# Cuticle collagen 38 (col-38) in Caenorhabditis elegans

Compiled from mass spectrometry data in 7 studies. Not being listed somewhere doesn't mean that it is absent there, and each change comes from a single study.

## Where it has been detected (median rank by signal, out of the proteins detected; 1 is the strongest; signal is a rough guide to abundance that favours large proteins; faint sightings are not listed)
L4 larva	no. 1400 of 6000 (1 study)
whole organism	no. 2200 of 4500 (1 study)
whole body	no. 3100 of 5100 (3 studies, 520 to 3500)
young adult	no. 3600 of 5400 (1 study)

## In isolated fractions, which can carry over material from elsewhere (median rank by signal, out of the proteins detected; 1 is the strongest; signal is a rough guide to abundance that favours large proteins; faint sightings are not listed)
L4 larva, mitochondria	no. 480 of 5900 (1 study)

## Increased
tent-5(tm3504) mutant vs wild type [whole L4 larvae of Caenorhabditis elegans]: 2.2x (n=8)

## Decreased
ufd-3 mutant vs wild type [whole Caenorhabditis elegans worms]: 4.2x (n=3)
tif-1A RNAi vs control RNAi at adult day 12 [whole adult Caenorhabditis elegans worms fed E. coli HT115]: 2x (n=5)
cisplatin (300 ug/ml, 6 h) vs untreated [1-day-old adult Caenorhabditis elegans wild-type worms]: 3.3x (n=4)
cisplatin (300 ug/ml, 6 h) vs untreated, in sek-1 mutants [1-day-old adult Caenorhabditis elegans sek-1 mutant worms]: 2.7x (n=4)